**RPS4 – 40S ribosomal protein S4 in Chlamydomonas reinhardtii**

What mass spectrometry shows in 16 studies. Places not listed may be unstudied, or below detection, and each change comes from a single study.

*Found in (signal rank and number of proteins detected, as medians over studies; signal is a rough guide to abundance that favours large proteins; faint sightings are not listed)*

- cultured cells; rank 150 of 1900 (13 studies, middle half 110 to 340)

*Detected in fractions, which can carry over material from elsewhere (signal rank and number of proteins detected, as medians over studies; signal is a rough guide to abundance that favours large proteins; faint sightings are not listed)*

- cultured cells, extracellular vesicles; rank 160 of 1400 (1 study)
- cultured cells, membranes; rank 220 of 1800 (1 study)
- cultured cells, thylakoids; rank 400 of 2200 (1 study)